Trazodone

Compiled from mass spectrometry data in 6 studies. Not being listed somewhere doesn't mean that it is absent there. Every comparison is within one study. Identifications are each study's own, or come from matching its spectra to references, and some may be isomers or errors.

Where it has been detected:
• blood serum (Homo sapiens)	3 studies
• blood plasma (Homo sapiens)	2 studies
• stool (Homo sapiens)	1 study